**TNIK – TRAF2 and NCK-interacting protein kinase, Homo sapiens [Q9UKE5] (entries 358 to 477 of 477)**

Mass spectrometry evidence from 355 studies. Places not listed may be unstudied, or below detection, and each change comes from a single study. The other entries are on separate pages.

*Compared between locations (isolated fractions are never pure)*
extracellular vesicles from conditioned medium of human Jurkat cells; 100,000 g pellet vs 10,000 g pellet: 6.2-fold higher (n=3)
Homo sapiens; RKO cells vs iPSCs: 5-fold lower (n=3)
Homo sapiens trophectoderm stem cells; extracellular vesicles vs whole cell lysate: 3-fold higher (n=6)

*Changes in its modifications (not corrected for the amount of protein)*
S1021 phosphorylation (Q9UKE5): human cardiac myocytes (HCM) in culture; 10% serum (10 min) vs untreated: 4.4-fold lower (n=4)
S1021 phosphorylation (Q9UKE5): human HaCaT cells; 10% serum (10 min) vs untreated: 3.6-fold higher (n=4)
S1021 phosphorylation (Q9UKE5): human hepatocellular carcinoma cells, phosphopeptide-enriched; glucagon vs vehicle: 31-fold higher (n=4)
S1021 phosphorylation (Q9UKE5): human ML-1 cells; 10% serum (10 min) vs untreated: 3.3-fold higher (n=4)
S1034 phosphorylation (Q9UKE5): human SW-480 colorectal adenocarcinoma cells; LB-100 (4 µM, 12 h) vs untreated: 3.7-fold higher (n=4)
S526 phosphorylation (Q9UKE5): human PANC-1 pancreatic carcinoma cells; vvDD-IL2 vaccinia virus infection vs mock: 1.5-fold higher (n=4)
S526 phosphorylation (Q9UKE5): human retinal pigment epithelial cells; okadaic acid vs untreated: 2.4-fold higher (n=3)
S526 phosphorylation (Q9UKE5): human SW-480 colorectal adenocarcinoma cells; LB-100 (4 µM, 12 h) vs untreated: 1.7-fold higher (n=4)
S528 phosphorylation (Q9UKE5): human retinal pigment epithelial cells; okadaic acid vs untreated: 2.5-fold higher (n=3)
S541 phosphorylation (Q9UKE5): human A549 cells; HBSS starvation (1 h) vs fed DMEM: 2.2-fold lower (n=6)
S541 phosphorylation (Q9UKE5): human NCI-H358 lung cancer cells; MRTX1257 (24 h) vs DMSO: 1.5-fold lower (n=4)
S541 phosphorylation (Q9UKE5): human MIA PaCa-2 pancreatic cancer cells; MRTX1257 (24 h) vs DMSO: 1.8-fold lower (n=4)
S541 phosphorylation (Q9UKE5): human retinal pigment epithelial cells; USP7 inhibitor (2 h) vs untreated: 1.7-fold lower (n=3)
S541 phosphorylation (Q9UKE5): human retinal pigment epithelial cells; USP7 inhibitor (4 h) vs untreated: 2.1-fold lower (n=2)
S541 phosphorylation (Q9UKE5): human retinal pigment epithelial cells; okadaic acid vs untreated: 1.7-fold lower (n=3)
S541 phosphorylation (Q9UKE5): human SW837 colorectal cancer cells; MRTX1257 (24 h) vs DMSO: 1.4-fold lower (n=4)
S548 phosphorylation (Q9UKE5): human 59M ovarian cancer cells; CT45 siRNA vs control siRNA, untreated: 2.4-fold lower (n=4)
S548 phosphorylation (Q9UKE5): human 59M ovarian cancer cells; CT45 siRNA vs control siRNA, carboplatin: quantified only in siCtrl carboplatin (n=4)
S548 phosphorylation (Q9UKE5): human cardiac myocytes (HCM) in culture; 10% serum (10 min) vs untreated: 2.5-fold lower (n=4)
S548 phosphorylation (Q9UKE5): human DLD-1 cells; 10% serum (10 min) vs untreated: 2.4-fold lower (n=4)
S548 phosphorylation (Q9UKE5): human NCI-H358 lung cancer cells; MRTX1257 (72 h) vs DMSO: 1.4-fold higher (n=4)
S548 phosphorylation (Q9UKE5): human HaCaT cells; 10% serum (10 min) vs untreated: 41-fold lower (n=4)
S548 phosphorylation (Q9UKE5): human ML-1 cells; 10% serum (10 min) vs untreated: 2.2-fold lower (n=4)
S548 phosphorylation (Q9UKE5): human RC-K8 lymphoma cell clones; ZNF217 knockout vs wild type: 2.3-fold higher (n=4)
S548 phosphorylation (Q9UKE5): human pluripotent stem cells differentiating into cerebral organoids; 4 days vs 0 min of differentiation: 2-fold lower (n=4)
S548 phosphorylation (Q9UKE5): human pluripotent stem cells differentiating into cerebral organoids; 8 days vs 0 min of differentiation: 1.6-fold lower (n=4)
S560 phosphorylation (Q9UKE5): washed blood platelets from healthy adult volunteers; CRP-XL (10 µg/ml, 5 min) vs resting: 1.5-fold higher (n=5)
S560 phosphorylation (Q9UKE5): human cardiac myocytes (HCM) in culture; 10% serum (10 min) vs untreated: 5-fold higher (n=4)
S560 phosphorylation (Q9UKE5): human ML-1 cells; 10% serum (10 min) vs untreated: 1.9-fold higher (n=4)
S560 phosphorylation (Q9UKE5): human skin-derived mast cells cultured from skin; SCF (8 min) vs untreated: 4.4-fold higher (n=3)
S560 phosphorylation (Q9UKE5): human skin-derived mast cells cultured from skin; SCF (30 min) vs untreated: 4.7-fold higher (n=3)
S560 phosphorylation (Q9UKE5): human skin-derived mast cells cultured from foreskin tissue; SCF (8 min) vs untreated: 4.4-fold higher (n=3)
S560 phosphorylation (Q9UKE5): human skin-derived mast cells cultured from foreskin tissue; SCF (30 min) vs untreated: 4.7-fold higher (n=3)
S570 phosphorylation (Q9UKE5): human cardiac myocytes (HCM) in culture; 10% serum (10 min) vs untreated: 2-fold higher (n=4)
S570 phosphorylation (Q9UKE5): human HaCaT cells; 10% serum (10 min) vs untreated: 3.8-fold higher (n=4)
S570 phosphorylation (Q9UKE5): human ML-1 cells; 10% serum (10 min) vs untreated: 2-fold higher (n=4)
S570 phosphorylation (Q9UKE5): human skin-derived mast cells cultured from skin; SCF (30 min) vs untreated: 1.7-fold higher (n=3)
S570 phosphorylation (Q9UKE5): human skin-derived mast cells cultured from foreskin tissue; SCF (30 min) vs untreated: 1.7-fold higher (n=3)
S600 phosphorylation (Q9UKE5): human 59M ovarian cancer cells; CT45 siRNA vs control siRNA, untreated: 2.2-fold lower (n=4)
S640 phosphorylation (Q9UKE5): human A549 cells; HBSS starvation (1 h) vs fed DMEM: 2.5-fold higher (n=6)
S640 phosphorylation (Q9UKE5): human A549-ACE2 cells; SARS-CoV-2 infection (24 h) vs mock: 2.1-fold higher (n=3)
S640 phosphorylation (Q9UKE5): human cardiac myocytes (HCM) in culture; 10% serum (10 min) vs untreated: 1.7-fold higher (n=4)
S640 phosphorylation (Q9UKE5): human coronary artery endothelial cells in culture; VEGFA (5 min) vs untreated: 2.6-fold higher (n=4)
S640 phosphorylation (Q9UKE5): human coronary artery endothelial cells in culture; VEGFA (15 min) vs untreated: 3.4-fold higher (n=4)
S640 phosphorylation (Q9UKE5): human DLD-1 cells; 10% serum (10 min) vs untreated: 1.5-fold higher (n=4)
S640 phosphorylation (Q9UKE5): human HaCaT cells; 10% serum (10 min) vs untreated: 2-fold higher (n=4)
S640 phosphorylation (Q9UKE5): human ML-1 cells; 10% serum (10 min) vs untreated: 1.5-fold higher (n=4)
S640 phosphorylation (Q9UKE5): human OVCAR5 ovarian cancer cells; cisplatin for 24 h vs untreated, V5-CT45 cells: 1.5-fold lower (n=4)
S640 phosphorylation (Q9UKE5): human RPE-1 retinal pigment epithelial cells; DYRK1A(WT)-SFB overexpression vs parental: 2.2-fold higher (n=4)
S640 phosphorylation (Q9UKE5): human RPE-1 retinal pigment epithelial cells; kinase-dead DYRK1A(K188R)-SFB vs wild-type DYRK1A-SFB overexpression: 1.5-fold lower (n=4)
S640 phosphorylation (Q9UKE5): differentiated human SGBS adipocytes at day 12 vs human SGBS preadipocytes; differentiated adipocytes (solvent) vs preadipocytes: 4.3-fold lower (n=4)
S640 phosphorylation (Q9UKE5): human pluripotent stem cells differentiating into cerebral organoids; 4 days vs 0 min of differentiation: 1.5-fold lower (n=4)
S640 phosphorylation (Q9UKE5): human SW-480 colorectal adenocarcinoma cells; LB-100 (4 µM, 12 h) vs untreated: 1.7-fold higher (n=4)
S678 phosphorylation (Q9UKE5): human 59M ovarian cancer cells; CT45 siRNA vs control siRNA, carboplatin: quantified only in siCtrl carboplatin (n=4)
S678 phosphorylation (Q9UKE5): washed blood platelets from healthy adult volunteers; CRP-XL (10 µg/ml, 5 min) vs resting: 3-fold higher (n=5)
S678 phosphorylation (Q9UKE5): human cardiac myocytes (HCM) in culture; 10% serum (10 min) vs untreated: 2-fold lower (n=4)
S678 phosphorylation (Q9UKE5): human HaCaT cells; 10% serum (10 min) vs untreated: 1.9-fold higher (n=4)
S678 phosphorylation (Q9UKE5): differentiated human SGBS adipocytes at day 12 vs human SGBS preadipocytes; differentiated adipocytes (solvent) vs preadipocytes: 5.1-fold lower (n=4)
S680 phosphorylation (Q9UKE5): human 59M ovarian cancer cells; CT45 siRNA vs control siRNA, carboplatin: quantified only in siCtrl carboplatin (n=4)
S680 phosphorylation (Q9UKE5): washed blood platelets from healthy adult volunteers; CRP-XL (10 µg/ml, 5 min) vs resting: 3.1-fold lower (n=5)
S680 phosphorylation (Q9UKE5): human RPE-1 retinal pigment epithelial cells; DYRK1A(WT)-SFB overexpression vs parental: 1.8-fold higher (n=4)
S680 phosphorylation (Q9UKE5): differentiated human SGBS adipocytes at day 12; 2 µM rosiglitazone vs solvent control: 2.5-fold lower (n=4)
S680 phosphorylation (Q9UKE5): differentiated human SGBS adipocytes at day 12 vs human SGBS preadipocytes; differentiated adipocytes (solvent) vs preadipocytes: 32-fold lower (n=4)
S680 phosphorylation (Q9UKE5): human pluripotent stem cells differentiating into cerebral organoids; 4 days vs 0 min of differentiation: 1.9-fold lower (n=4)
S680 phosphorylation (Q9UKE5): human pluripotent stem cells differentiating into cerebral organoids; 8 days vs 0 min of differentiation: 1.6-fold lower (n=4)
S688 phosphorylation (Q9UKE5): human pluripotent stem cells differentiating into cerebral organoids; 4 days vs 0 min of differentiation: 2.4-fold lower (n=4)
S688 phosphorylation (Q9UKE5): human pluripotent stem cells differentiating into cerebral organoids; 8 days vs 0 min of differentiation: 1.9-fold lower (n=4)
S707 phosphorylation (Q9UKE5): human 5637 bladder cancer cells; hypoxia and glucose deprivation vs normoxia and glucose-replete: 1.6-fold higher (n=3)
S707 phosphorylation (Q9UKE5): human 59M ovarian cancer cells; CT45 siRNA vs control siRNA, untreated: 2.1-fold lower (n=4)
S707 phosphorylation (Q9UKE5): washed blood platelets from healthy adult volunteers; CRP-XL (10 µg/ml, 5 min) vs resting: 1.4-fold lower (n=5)
S707 phosphorylation (Q9UKE5): human NCI-H358 lung cancer cells; MRTX1257 (72 h) vs DMSO: 1.3-fold higher (n=4)
S707 phosphorylation (Q9UKE5): human retinal pigment epithelial cells; USP7 inhibitor (2 h) vs untreated: 1.3-fold higher (n=3)
S707 phosphorylation (Q9UKE5): differentiated human SGBS adipocytes at day 12; 2 µM rosiglitazone vs solvent control: quantified only in rosiglitazone (n=4)
S707 phosphorylation (Q9UKE5): differentiated human SGBS adipocytes at day 12 vs human SGBS preadipocytes; differentiated adipocytes (solvent) vs preadipocytes: quantified only in preadipocytes (n=4)
S707 phosphorylation (Q9UKE5): human pluripotent stem cells differentiating into cerebral organoids; 4 days vs 0 min of differentiation: 2.2-fold lower (n=4)
S707 phosphorylation (Q9UKE5): human pluripotent stem cells differentiating into cerebral organoids; 8 days vs 0 min of differentiation: 1.7-fold lower (n=4)
S707 phosphorylation (Q9UKE5): human SW-480 colorectal adenocarcinoma cells; LB-100 (4 µM, 12 h) vs untreated: 1.6-fold higher (n=4)
S720 phosphorylation (Q9UKE5): human skin-derived mast cells cultured from skin; SCF (8 min) vs untreated: 2.1-fold higher (n=3)
S720 phosphorylation (Q9UKE5): human skin-derived mast cells cultured from skin; SCF (30 min) vs untreated: 3.1-fold higher (n=3)
S720 phosphorylation (Q9UKE5): human skin-derived mast cells cultured from foreskin tissue; SCF (8 min) vs untreated: 2.1-fold higher (n=3)
S720 phosphorylation (Q9UKE5): human skin-derived mast cells cultured from foreskin tissue; SCF (30 min) vs untreated: 3.1-fold higher (n=3)
S720 phosphorylation (Q9UKE5): human SW-480 colorectal adenocarcinoma cells; LB-100 (4 µM, 12 h) vs untreated: 1.5-fold higher (n=4)
S764 phosphorylation (Q9UKE5): washed blood platelets from healthy adult volunteers; CRP-XL (10 µg/ml, 5 min) vs resting: 1.5-fold higher (n=5)
S764 phosphorylation (Q9UKE5): human retinal pigment epithelial cells; USP7 inhibitor (4 h) vs untreated: 1.4-fold lower (n=2)
S764 phosphorylation (Q9UKE5): differentiated human SGBS adipocytes at day 12; 2 µM rosiglitazone vs solvent control: 2.2-fold lower (n=4)
S764 phosphorylation (Q9UKE5): differentiated human SGBS adipocytes at day 12 vs human SGBS preadipocytes; differentiated adipocytes (solvent) vs preadipocytes: 2.9-fold lower (n=4)
S766 phosphorylation (Q9UKE5): washed blood platelets from healthy adult volunteers; CRP-XL (10 µg/ml, 5 min) vs resting: 1.6-fold higher (n=5)
S766 phosphorylation (Q9UKE5): differentiated human SGBS adipocytes at day 12; 2 µM rosiglitazone vs solvent control: 1.5-fold lower (n=4)
S766 phosphorylation (Q9UKE5): differentiated human SGBS adipocytes at day 12 vs human SGBS preadipocytes; differentiated adipocytes (solvent) vs preadipocytes: 3.4-fold lower (n=4)
S769 phosphorylation (Q9UKE5): human 59M ovarian cancer cells; CT45 siRNA vs control siRNA, untreated: 2.7-fold lower (n=4)
S769 phosphorylation (Q9UKE5): human 59M ovarian cancer cells; CT45 siRNA vs control siRNA, carboplatin: 2.6-fold lower (n=4)
S769 phosphorylation (Q9UKE5): washed blood platelets from healthy adult volunteers; CRP-XL (10 µg/ml, 5 min) vs resting: 2.9-fold lower (n=5)
S769 phosphorylation (Q9UKE5): human HCT116 cells; Salmonella infection (30 min) vs uninfected: 1.7-fold lower (n=3)
S769 phosphorylation (Q9UKE5): human OVCAR5 ovarian cancer cells; cisplatin for 24 h vs untreated, V5-CT45 cells: 2.2-fold lower (n=4)
S769 phosphorylation (Q9UKE5): human retinal pigment epithelial cells; USP7 inhibitor (2 h) vs untreated: 1.3-fold lower (n=3)
S769 phosphorylation (Q9UKE5): human retinal pigment epithelial cells; USP7 inhibitor (4 h) vs untreated: 1.6-fold lower (n=2)
S769 phosphorylation (Q9UKE5): human retinal pigment epithelial cells; okadaic acid vs untreated: 1.5-fold lower (n=3)
S769 phosphorylation (Q9UKE5): human RPE1 epithelial cells; DYRK1B-SFB overexpression (doxycycline, 36 h) vs DYRK1B control line: 1.3-fold higher (n=2)
S769 phosphorylation (Q9UKE5): human RPE-1 retinal pigment epithelial cells; DYRK1A(WT)-SFB overexpression vs parental: 2.2-fold higher (n=4)
S769 phosphorylation (Q9UKE5): human RPE-1 retinal pigment epithelial cells; kinase-dead DYRK1A(K188R)-SFB vs wild-type DYRK1A-SFB overexpression: 1.6-fold lower (n=4)
S769 phosphorylation (Q9UKE5): differentiated human SGBS adipocytes at day 12 vs human SGBS preadipocytes; differentiated adipocytes (solvent) vs preadipocytes: 4.2-fold lower (n=4)
S769 phosphorylation (Q9UKE5): human pluripotent stem cells differentiating into cerebral organoids; 4 days vs 0 min of differentiation: 1.8-fold lower (n=4)
S769 phosphorylation (Q9UKE5): human pluripotent stem cells differentiating into cerebral organoids; 8 days vs 0 min of differentiation: 1.5-fold lower (n=4)
T1028 phosphorylation (Q9UKE5): human cardiac myocytes (HCM) in culture; 10% serum (10 min) vs untreated: 13-fold lower (n=4)
T1028 phosphorylation (Q9UKE5): human ML-1 cells; 10% serum (10 min) vs untreated: 59-fold lower (n=4)
T1036 phosphorylation (Q9UKE5): human SW-480 colorectal adenocarcinoma cells; LB-100 (4 µM, 12 h) vs untreated: 2.7-fold higher (n=4)
T1351 phosphorylation (Q9UKE5): human ML-1 cells; 10% serum (10 min) vs untreated: 2.4-fold lower (n=4)
T581 phosphorylation (Q9UKE5): washed blood platelets from healthy adult volunteers; CRP-XL (10 µg/ml, 5 min) vs resting: 1.6-fold lower (n=5)
T581 phosphorylation (Q9UKE5): human cardiac myocytes (HCM) in culture; 10% serum (10 min) vs untreated: 5-fold lower (n=4)
T581 phosphorylation (Q9UKE5): human HaCaT cells; 10% serum (10 min) vs untreated: 4.9-fold lower (n=4)
T581 phosphorylation (Q9UKE5): human skin-derived mast cells cultured from skin; SCF (8 min) vs untreated: 2.1-fold lower (n=3)
T581 phosphorylation (Q9UKE5): human skin-derived mast cells cultured from skin; SCF (30 min) vs untreated: 5.1-fold lower (n=3)
T581 phosphorylation (Q9UKE5): human skin-derived mast cells cultured from foreskin tissue; SCF (8 min) vs untreated: 2.1-fold lower (n=3)
T581 phosphorylation (Q9UKE5): human skin-derived mast cells cultured from foreskin tissue; SCF (30 min) vs untreated: 5.1-fold lower (n=3)
T581 phosphorylation (Q9UKE5): human pluripotent stem cells differentiating into cerebral organoids; 4 days vs 0 min of differentiation: 1.7-fold lower (n=4)
T581 phosphorylation (Q9UKE5): human pluripotent stem cells differentiating into cerebral organoids; 8 days vs 0 min of differentiation: 1.6-fold lower (n=4)
T676 and/or S680 phosphorylation (Q9UKE5): human retinal pigment epithelial cells; okadaic acid vs untreated: 2.3-fold higher (n=3)